== Expp1 protein (At3g11800) in Arabidopsis thaliana ==

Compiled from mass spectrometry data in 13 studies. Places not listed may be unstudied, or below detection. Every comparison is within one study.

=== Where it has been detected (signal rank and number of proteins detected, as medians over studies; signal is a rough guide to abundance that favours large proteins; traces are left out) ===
- leaf  rank 2100 of 4300 (1 study)
- seedling  rank 3000 of 6300 (3 studies, 1800 to 4300)
- root  rank 3500 of 7600 (3 studies, 1700 to 4300)
- whole plant  rank 3800 of 6500 (3 studies, 2900 to 4300)
- seed  rank 4400 of 7800 (1 study)

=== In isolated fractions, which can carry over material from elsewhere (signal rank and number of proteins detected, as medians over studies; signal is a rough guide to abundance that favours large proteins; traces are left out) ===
- root, plasma membrane  rank 540 of 4800 (1 study)
- cultured cells, clathrin-coated vesicles  rank 840 of 3400 (1 study)